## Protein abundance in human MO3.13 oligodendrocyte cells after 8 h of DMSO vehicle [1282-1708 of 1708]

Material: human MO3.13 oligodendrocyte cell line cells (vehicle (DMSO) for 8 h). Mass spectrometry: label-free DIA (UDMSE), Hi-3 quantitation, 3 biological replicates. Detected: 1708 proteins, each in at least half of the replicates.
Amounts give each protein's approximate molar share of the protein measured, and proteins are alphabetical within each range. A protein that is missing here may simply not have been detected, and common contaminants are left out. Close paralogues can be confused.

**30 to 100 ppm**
ABCF1 (ATP-binding cassette sub-family F member 1); ACAA2 (3-ketoacyl-CoA thiolase, mitochondrial); AIDA (Axin interactor, dorsalization-associated protein); AP2B1 (AP-2 complex subunit beta); ARAP1 (Arf-GAP with Rho-GAP domain, ANK repeat and PH domain-containing protein 1); ARHGAP1 (Rho GTPase-activating protein 1); ARPC2 (Actin-related protein 2/3 complex subunit 2); ATAD3C (ATPase family AAA domain-containing protein 3C); ATXN10 (Ataxin-10); AUP1 (Lipid droplet-regulating VLDL assembly factor AUP1); AURKB (Aurora kinase B); BAG3 (BAG family molecular chaperone regulator 3); CACNG3 (Voltage-dependent calcium channel gamma-3 subunit); CACYBP (Calcyclin-binding protein); CAMK2G (Calcium/calmodulin-dependent protein kinase type II subunit gamma); CD2BP2 (CD2 antigen cytoplasmic tail-binding protein 2); CDC42 (Cell division control protein 42 homolog); CDK12 (Cyclin-dependent kinase 12); CDKN2A/CDKN2B (Cyclin-dependent kinase inhibitor 2A); CELF1 (CUGBP Elav-like family member 1); CEP350 (Centrosome-associated protein 350); CFL2 (Cofilin-2).
CHAMP1 (Chromosome alignment-maintaining phosphoprotein 1); CHD5 (Chromodomain-helicase-DNA-binding protein 5); CHORDC1 (Cysteine and histidine-rich domain-containing protein 1); CIMAP1C (Protein CIMAP1C); CLPP (ATP-dependent Clp protease proteolytic subunit, mitochondrial); CMPK1 (UMP-CMP kinase); CNP (2',3'-cyclic-nucleotide 3'-phosphodiesterase); COL18A1 (Collagen alpha-1(XVIII) chain); COPS2 (COP9 signalosome complex subunit 2); COQ4 (Ubiquinone biosynthesis protein COQ4 homolog, mitochondrial); COX5B (Cytochrome c oxidase subunit 5B, mitochondrial); COX6B1 (Cytochrome c oxidase subunit 6B1); CPSF3 (Cleavage and polyadenylation specificity factor subunit 3); CSNK2A2 (Casein kinase II subunit alpha'); CSNK2B (Casein kinase II subunit beta); CSRP2 (Cysteine and glycine-rich protein 2); CSTF1 (Cleavage stimulation factor subunit 1); CTNNA1 (Catenin alpha-1); CTNNB1 (Catenin beta-1); CTXN1 (Cortexin-1); CUL4A (Cullin-4A); DAP3 (Small ribosomal subunit protein mS29).
DDX10 (Probable ATP-dependent RNA helicase DDX10); DDX24 (ATP-dependent RNA helicase DDX24); DDX52 (Probable ATP-dependent RNA helicase DDX52); DENR (Density-regulated protein); DLST (Dihydrolipoyllysine-residue succinyltransferase component of 2-oxoglutarate dehydrogenase complex, mitochondrial); DNM1 (Dynamin-1); DNM3 (Dynamin-3); ECPAS (Proteasome adapter and scaffold protein ECM29); EED (Polycomb protein EED); EIF2S2 (Eukaryotic translation initiation factor 2 subunit 2); EIF3L (Eukaryotic translation initiation factor 3 subunit L); ELOC (Elongin-C); ENO2 (Gamma-enolase); ESRP1 (Epithelial splicing regulatory protein 1); EXOSC2 (Exosome complex component RRP4); EXOSC5 (Exosome complex component RRP46); FAM170A (Protein FAM170A); FKBP7 (Peptidyl-prolyl cis-trans isomerase FKBP7); FSD1 (Fibronectin type III and SPRY domain-containing protein 1); GDI1 (Rab GDP dissociation inhibitor alpha); GGT3P/GGT2P (Putative glutathione hydrolase 3 proenzyme); GNA12 (Guanine nucleotide-binding protein subunit alpha-12).
GNAS (Guanine nucleotide-binding protein G(s) subunit alpha isoforms XLas); GSK3B (Glycogen synthase kinase-3 beta); HDAC1 (Histone deacetylase 1); HEATR9 (Protein HEATR9); HMGB1 (High mobility group protein B1); HNRNPCL4/HNRNPCL3/HNRNPCL1/… (Heterogeneous nuclear ribonucleoprotein C-like 4); HSBP1 (Heat shock factor-binding protein 1); HSPA13 (Heat shock 70 kDa protein 13); HSPA6 (Heat shock 70 kDa protein 6); INTS1 (Integrator complex subunit 1); IRF2BPL (Probable E3 ubiquitin-protein ligase IRF2BPL); LAP3 (Cytosol aminopeptidase); MACROH2A2 (Core histone macro-H2A.2); MAP2K2 (Dual specificity mitogen-activated protein kinase kinase 2); MCU (Calcium uniporter protein, mitochondrial); MED11 (Mediator of RNA polymerase II transcription subunit 11); MESD (LRP chaperone MESD); MIS18A (Protein Mis18-alpha); MLEC (Malectin); MON1B (Vacuolar fusion protein MON1 homolog B); MRFAP1 (MORF4 family-associated protein 1); MRPL12 (Large ribosomal subunit protein bL12m).
MRPS22 (Small ribosomal subunit protein mS22); MTHFD2 (Bifunctional methylenetetrahydrofolate dehydrogenase/cyclohydrolase, mitochondrial); MVP (Major vault protein); NDUFS8 (NADH dehydrogenase [ubiquinone] iron-sulfur protein 8, mitochondrial); NOP53 (Ribosome biogenesis protein NOP53); NPHP3 (Nephrocystin-3); NPLOC4 (Nuclear protein localization protein 4 homolog); NPM3 (Nucleoplasmin-3); NQO1 (NAD(P)H dehydrogenase [quinone] 1); NSDHL (Sterol-4-alpha-carboxylate 3-dehydrogenase, decarboxylating); NUDT4 (Diphosphoinositol polyphosphate phosphohydrolase 2); NUTF2 (Nuclear transport factor 2); PABPC1L2A (Polyadenylate-binding protein 1-like 2); PAK2 (Serine/threonine-protein kinase PAK 2); PCBP3 (Poly(rC)-binding protein 3); PDGFB (Platelet-derived growth factor subunit B); PDHA2 (Pyruvate dehydrogenase E1 component subunit alpha, testis-specific form, mitochondrial); PDYN (Proenkephalin-B); PDZRN3 (E3 ubiquitin-protein ligase PDZRN3); PEF1 (Peflin); PIGU (GPI-anchor transamidase component PIGU); PLRG1 (Pleiotropic regulator 1).
POLR1G (DNA-directed RNA polymerase I subunit RPA34); POLR2E (DNA-directed RNA polymerases I, II, and III subunit RPABC1); POLR2I (DNA-directed RNA polymerase II subunit RPB9); PPIF (Peptidyl-prolyl cis-trans isomerase F, mitochondrial); PPP1R18 (Phostensin); PPP1R8 (Nuclear inhibitor of protein phosphatase 1); PRKAR1A (cAMP-dependent protein kinase type I-alpha regulatory subunit); PSMB2 (Proteasome subunit beta type-2); PSMD4 (26S proteasome non-ATPase regulatory subunit 4); PSME2 (Proteasome activator complex subunit 2); PSME3 (Proteasome activator complex subunit 3); PYCR2 (Pyrroline-5-carboxylate reductase 2); RAD23B (UV excision repair protein RAD23 homolog B); RANBP1 (Ran-specific GTPase-activating protein); RBM23 (Probable RNA-binding protein 23); RCL1 (RNA 3'-terminal phosphate cyclase-like protein); RFXANK (DNA-binding protein RFXANK); RGPD4 (RanBP2-like and GRIP domain-containing protein 4); RHOG (Rho-related GTP-binding protein RhoG); RHOT2/RAP2C (Mitochondrial Rho GTPase 2); RNASEH2C (Ribonuclease H2 subunit C); RNF17 (RING finger protein 17).
RPIA (Ribose-5-phosphate isomerase); RPL31 (Large ribosomal subunit protein eL31); RPP30 (Ribonuclease P protein subunit p30); S100A10 (Protein S100-A10); SAR1A (Small COPII coat GTPase SAR1A); SAR1B (Small COPII coat GTPase SAR1B); SCO1 (Protein SCO1 homolog, mitochondrial); SDF4 (45 kDa calcium-binding protein); SEC13 (Protein SEC13 homolog); SEC22B (Vesicle-trafficking protein SEC22b); SEPTIN6 (Septin-6); SIX4 (Homeobox protein SIX4); SLIRP (SRA stem-loop-interacting RNA-binding protein, mitochondrial); SMARCE1 (SWI/SNF-related matrix-associated actin-dependent regulator of chromatin subfamily E member 1); SNX6 (Sorting nexin-6); SPIN3/SPIN1 (Spindlin-3); SRSF11 (Serine/arginine-rich splicing factor 11); ST13P4 (Putative protein FAM10A4); STAG2 (Cohesin subunit SA-2); STT3B (Dolichyl-diphosphooligosaccharide--protein glycosyltransferase subunit STT3B); TAGLN3 (Transgelin-3); THOC1 (THO complex subunit 1).
THOC5 (THO complex subunit 5); THOC6 (THO complex subunit 6); TIAL1 (Nucleolysin TIAR); TMCO1 (Calcium load-activated calcium channel); TMEM33 (Transmembrane protein 33); TMX3 (Protein disulfide-isomerase TMX3); TOMM22 (Mitochondrial import receptor subunit TOM22 homolog); TOMM34 (Mitochondrial import receptor subunit TOM34); TUBA8 (Tubulin alpha-8 chain); TUBB2A/TUBB2B (Tubulin beta-2A chain); TXLNA (Alpha-taxilin); TXNL1 (Thioredoxin-like protein 1); UBA2 (SUMO-activating enzyme subunit 2); UCHL1 (Ubiquitin carboxyl-terminal hydrolase isozyme L1); UQCRB (Cytochrome b-c1 complex subunit 7); USP10 (Ubiquitin carboxyl-terminal hydrolase 10); USP44 (Ubiquitin carboxyl-terminal hydrolase 44); USP5 (Ubiquitin carboxyl-terminal hydrolase 5); UTP3 (Something about silencing protein 10); VPS13C (Intermembrane lipid transfer protein VPS13C); VRK1 (Serine/threonine-protein kinase VRK1); WARS1 (Tryptophan--tRNA ligase, cytoplasmic).
WDR1 (WD repeat-containing protein 1); YBX2 (Y-box-binding protein 2); YBX3 (Y-box-binding protein 3); YWHAQ (14-3-3 protein theta); ZNF787 (Zinc finger protein 787).

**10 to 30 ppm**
ABCF2 (ATP-binding cassette sub-family F member 2); ABI3 (ABI gene family member 3); ABT1 (Activator of basal transcription 1); ACAA1 (3-ketoacyl-CoA thiolase, peroxisomal); ACTN2 (Alpha-actinin-2); ACTR2 (Actin-related protein 2); ADAMDEC1 (ADAM DEC1); AGPAT4 (1-acyl-sn-glycerol-3-phosphate acyltransferase delta); AIMP2 (Aminoacyl tRNA synthase complex-interacting multifunctional protein 2); AKAP8 (A-kinase anchor protein 8); AKR1A1 (Aldo-keto reductase family 1 member A1); AKR1B1 (Aldo-keto reductase family 1 member B1); ANGPT1 (Angiopoietin-1); ANKRD29 (Ankyrin repeat domain-containing protein 29); ANKRD62 (Ankyrin repeat domain-containing protein 62); ANLN (Anillin); ANP32A (Acidic leucine-rich nuclear phosphoprotein 32 family member A); APOBEC3A (DNA dC->dU-editing enzyme APOBEC-3A); ARF5 (ADP-ribosylation factor 5); ARID3A/ARID3C (AT-rich interactive domain-containing protein 3A); ATOX1 (Copper transport protein ATOX1); ATP2A1 (Sarcoplasmic/endoplasmic reticulum calcium ATPase 1).
ATP5PF (ATP synthase peripheral stalk subunit F6, mitochondrial); B2M (Beta-2-microglobulin); BCL2L13 (Bcl-2-like protein 13); CAP2 (Adenylyl cyclase-associated protein 2); CAPNS1 (Calpain small subunit 1); CDC37 (Hsp90 co-chaperone Cdc37); CDK2 (Cyclin-dependent kinase 2); CDK4 (Cyclin-dependent kinase 4); CDK9 (Cyclin-dependent kinase 9); CEP170P1 (Cep170-like protein); CFDP1 (Craniofacial development protein 1); CHAF1B (Chromatin assembly factor 1 subunit B); CHERP (Calcium homeostasis endoplasmic reticulum protein); CLPTM1L (Lipid scramblase CLPTM1L); COL3A1 (Collagen alpha-1(III) chain); CORO1C (Coronin-1C); CPNE2 (Copine-2); CPNE5 (Copine-5); CT45A8/CT45A9/CT45A2/… (Cancer/testis antigen family 45 member A8); CYRIA/CYRIB (CYFIP-related Rac1 interactor A); DEFB112 (Beta-defensin 112); DHX16 (Pre-mRNA-splicing factor ATP-dependent RNA helicase DHX16).
DNM1L (Dynamin-1-like protein); DPYSL5 (Dihydropyrimidinase-related protein 5); DR1 (Protein Dr1); ELF1 (ETS-related transcription factor Elf-1); EMC1 (ER membrane protein complex subunit 1); ERLEC1 (Endoplasmic reticulum lectin 1); FAM83H (Protein FAM83H); FAM98B (Protein FAM98B); FBLL1 (RNA 2'-O-methyltransferase FBLL1); FGFR4 (Fibroblast growth factor receptor 4); FNDC3A (Fibronectin type-III domain-containing protein 3A); GBF1 (Golgi-specific brefeldin A-resistance guanine nucleotide exchange factor 1); GCN1 (Stalled ribosome sensor GCN1); GCSH (Glycine cleavage system H protein, mitochondrial); GNB1 (Guanine nucleotide-binding protein G(I)/G(S)/G(T) subunit beta-1); GPC1 (Glypican-1); GPS1 (COP9 signalosome complex subunit 1); GRB2 (Growth factor receptor-bound protein 2); GSTK1 (Glutathione S-transferase kappa 1); GSTO1 (Glutathione S-transferase omega-1); GTF2F1 (General transcription factor IIF subunit 1); HSD17B4 (Peroxisomal multifunctional enzyme type 2).
HSDL2 (Hydroxysteroid dehydrogenase-like protein 2); HSP90AA5P (Putative heat shock protein HSP 90-alpha A5); IDH3B (Isocitrate dehydrogenase [NAD] subunit beta, mitochondrial); ILKAP (Integrin-linked kinase-associated serine/threonine phosphatase 2C); IPO4 (Importin-4); IWS1 (Protein IWS1 homolog); KDM1A (Lysine-specific histone demethylase 1A); KHDRBS3 (KH domain-containing, RNA-binding, signal transduction-associated protein 3); KLHL41 (Kelch-like protein 41); LBR (Delta(14)-sterol reductase LBR); LDB2 (LIM domain-binding protein 2); LEMD2 (LEM domain-containing protein 2); LETM1 (Mitochondrial proton/calcium exchanger protein); LRRC27 (Leucine-rich repeat-containing protein 27); LSM2 (U6 snRNA-associated Sm-like protein LSm2); MAGEA10 (Melanoma-associated antigen 10); MBD3 (Methyl-CpG-binding domain protein 3); MBNL1 (Muscleblind-like protein 1); MCCC2 (Methylcrotonoyl-CoA carboxylase beta chain, mitochondrial); MIS12 (Protein MIS12 homolog); MRPL24 (Large ribosomal subunit protein uL24m); MRPL40 (Large ribosomal subunit protein mL40).
MRPL41 (Large ribosomal subunit protein mL41); MSI1 (RNA-binding protein Musashi homolog 1); MYBL1 (Myb-related protein A); MYL4 (Myosin light chain 4); MYOD1 (Myoblast determination protein 1); NAMPT (Nicotinamide phosphoribosyltransferase); NFYB (Nuclear transcription factor Y subunit beta); NMT1 (Glycylpeptide N-tetradecanoyltransferase 1); NOL11 (Nucleolar protein 11); NOMO3/NOMO2/NOMO1 (BOS complex subunit NOMO3); NOSIP (Nitric oxide synthase-interacting protein); NTPCR (Cancer-related nucleoside-triphosphatase); NUP37 (Nucleoporin Nup37); OAZ2 (Ornithine decarboxylase antizyme 2); ORC3 (Origin recognition complex subunit 3); PAF1 (RNA polymerase II-associated factor 1 homolog); PEX19 (Peroxisomal biogenesis factor 19); PFKFB3 (6-phosphofructo-2-kinase/fructose-2,6-bisphosphatase 3); PGK2 (Phosphoglycerate kinase 2); PIGS (GPI-anchor transamidase component PIGS); PIN1 (Peptidyl-prolyl cis-trans isomerase NIMA-interacting 1); POGZ (Pogo transposable element with ZNF domain).
POLR2C (DNA-directed RNA polymerase II subunit RPB3); POLR2F (DNA-directed RNA polymerases I, II, and III subunit RPABC2); POTEKP (Putative beta-actin-like protein 3); PSMA7 (Proteasome subunit alpha type-7); PSMD13 (26S proteasome non-ATPase regulatory subunit 13); PSMD7 (26S proteasome non-ATPase regulatory subunit 7); PTPN1 (Tyrosine-protein phosphatase non-receptor type 1); RAB10 (Ras-related protein Rab-10); RAB15 (Ras-related protein Rab-15); RAB2A (Ras-related protein Rab-2A); RABGAP1L (Rab GTPase-activating protein 1-like, isoform 10); RAC1 (Ras-related C3 botulinum toxin substrate 1); RACGAP1 (Rac GTPase-activating protein 1); RBM4B (RNA-binding protein 4B); RBMXL1 (RNA binding motif protein, X-linked-like-1); RER1 (Protein RER1); RING1 (E3 ubiquitin-protein ligase RING1); RNASEH2A (Ribonuclease H2 subunit A); RRP8 (Ribosomal RNA-processing protein 8); SBDS (Ribosome maturation protein SBDS); SDHB (Succinate dehydrogenase [ubiquinone] iron-sulfur subunit, mitochondrial); SEC23IP (SEC23-interacting protein).
SELENOF (Selenoprotein F); SEPTIN14 (Septin-14); SF3B5 (Splicing factor 3B subunit 5); SH3GL1 (Endophilin-A2); SIX1/SIX2 (Homeobox protein SIX1); SLC25A10 (Mitochondrial dicarboxylate carrier); SMARCD2 (SWI/SNF-related matrix-associated actin-dependent regulator of chromatin subfamily D member 2); SMARCD3 (SWI/SNF-related matrix-associated actin-dependent regulator of chromatin subfamily D member 3); SNRPB2 (U2 small nuclear ribonucleoprotein B''); SPIN2A/SPIN2B (Spindlin-2A); SPSB1 (SPRY domain-containing SOCS box protein 1); SSR4 (Translocon-associated protein subunit delta); STAT1 (Signal transducer and activator of transcription 1-alpha/beta); SUGP2 (SURP and G-patch domain-containing protein 2); TFAP4 (Transcription factor AP-4); TIMM50 (Mitochondrial import inner membrane translocase subunit TIM50); TMEM209 (Transmembrane protein 209); TSNAX (Translin-associated protein X); TUFT1 (Tuftelin); UBE2N (Ubiquitin-conjugating enzyme E2 N); UFM1 (Ubiquitin-fold modifier 1); UPF1 (Regulator of nonsense transcripts 1).
UROD (Uroporphyrinogen decarboxylase); UTP14C (U3 small nucleolar RNA-associated protein 14 homolog C); VAT1 (Synaptic vesicle membrane protein VAT-1 homolog); WDR3 (WD repeat-containing protein 3); WDR72 (WD repeat-containing protein 72); XK (Endoplasmic reticulum membrane adapter protein XK); YARS2 (Tyrosine--tRNA ligase, mitochondrial); ZNF688 (Zinc finger protein 688).

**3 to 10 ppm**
AFG2A (ATPase family gene 2 protein homolog A); AP1B1 (AP-1 complex subunit beta-1); BCHE (Cholinesterase); BCL7B (B-cell CLL/lymphoma 7 protein family member B); BLK (Tyrosine-protein kinase Blk); CCDC51 (Mitochondrial potassium channel); COPS8 (COP9 signalosome complex subunit 8); CPNE8 (Copine-8); CPOX (Oxygen-dependent coproporphyrinogen-III oxidase, mitochondrial); CTAG1A (Cancer/testis antigen 1); CYB5B (Cytochrome b5 type B); DIPK2A (Divergent protein kinase domain 2A); DNAJB2 (DnaJ homolog subfamily B member 2).
DNAJC10 (DnaJ homolog subfamily C member 10); EIF5A (Eukaryotic translation initiation factor 5A-1); FTSJ1 (tRNA (cytidine(32)/guanosine(34)-2'-O)-methyltransferase); GNAT3 (Guanine nucleotide-binding protein G(t) subunit alpha-3); GNB2 (Guanine nucleotide-binding protein G(I)/G(S)/G(T) subunit beta-2); HAUS3 (HAUS augmin-like complex subunit 3); HCK (Tyrosine-protein kinase HCK); INTS14 (Integrator complex subunit 14); KATNAL2 (Katanin p60 ATPase-containing subunit A-like 2); KGD4 (Alpha-ketoglutarate dehydrogenase component 4); LAMC1 (Laminin subunit gamma-1); LRRC29 (Leucine-rich repeat-containing protein 29); MAGEB3 (Melanoma-associated antigen B3).
MAN1B1 (Endoplasmic reticulum mannosyl-oligosaccharide 1,2-alpha-mannosidase); MANF (Mesencephalic astrocyte-derived neurotrophic factor); MRPL39 (Large ribosomal subunit protein mL39); MSTN (Growth/differentiation factor 8); NAPA (Alpha-soluble NSF attachment protein); NDUFA13 (NADH dehydrogenase [ubiquinone] 1 alpha subcomplex subunit 13); NSA2 (Ribosome biogenesis protein NSA2 homolog); OTUB1 (Ubiquitin thioesterase OTUB1); PABPC5 (Polyadenylate-binding protein 5); PAFAH1B2 (Platelet-activating factor acetylhydrolase IB subunit alpha2); PGM5 (Phosphoglucomutase-like protein 5); PMPCA (Mitochondrial-processing peptidase subunit alpha); POLR2J/POLR2J2/POLR2J3 (DNA-directed RNA polymerase II subunit RPB11-a).
PWP1 (Periodic tryptophan protein 1 homolog); RAB13 (Ras-related protein Rab-13); RAB3B/RAB3D (Ras-related protein Rab-3B); RAB4A (Ras-related protein Rab-4A); RPL3L (Ribosomal protein uL3-like); RRP7A (Ribosomal RNA-processing protein 7 homolog A); RRP9 (U3 small nucleolar RNA-interacting protein 2); SKIC8 (Superkiller complex protein 8); SLC25A24 (Mitochondrial adenyl nucleotide antiporter SLC25A24); SRSF6 (Serine/arginine-rich splicing factor 6); SSR1 (Translocon-associated protein subunit alpha); SUCLG1 (Succinate--CoA ligase [ADP/GDP-forming] subunit alpha, mitochondrial); SURF4 (Surfeit locus protein 4).
TIA1 (Cytotoxic granule associated RNA binding protein TIA1); UBQLN1/UBQLN2 (Ubiquilin-1); YWHAH (14-3-3 protein eta); ZBED2 (Zinc finger BED domain-containing protein 2).

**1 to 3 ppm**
ACTR1B (Beta-centractin); ATP6V1A (V-type proton ATPase catalytic subunit A); C11orf98 (Uncharacterized protein C11orf98); C1QTNF3 (Complement C1q tumor necrosis factor-related protein 3); CDK3 (Cyclin-dependent kinase 3); CSNK2A3 (Casein kinase II subunit alpha 3); CYCS (Cytochrome c); GFPT1 (Glutamine--fructose-6-phosphate aminotransferase [isomerizing] 1); NUCB1 (Nucleobindin-1); PNO1 (RNA-binding protein PNO1); PTBP3 (Polypyrimidine tract-binding protein 3).
RAC3/RAC2 (Ras-related C3 botulinum toxin substrate 3); SAE1 (SUMO-activating enzyme subunit 1); SMARCC2 (SWI/SNF complex subunit SMARCC2); TAF5 (Transcription initiation factor TFIID subunit 5); TPT1P8 (Putative translationally-controlled tumor protein-like protein TPT1P8).

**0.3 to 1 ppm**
CCDC172 (Coiled-coil domain-containing protein 172); CMAS (N-acylneuraminate cytidylyltransferase); CRACR2B (EF-hand calcium-binding domain-containing protein 4A); DPF2 (Zinc finger protein ubi-d4); ERO1A (ERO1-like protein alpha); GALNS (N-acetylgalactosamine-6-sulfatase); POLR2G (DNA-directed RNA polymerase II subunit RPB7); PPIH (Peptidyl-prolyl cis-trans isomerase H); RAB3C (Ras-related protein Rab-3C); RDH11 (Retinol dehydrogenase 11); RPL37A (Large ribosomal subunit protein eL43); SRSF5 (Serine/arginine-rich splicing factor 5).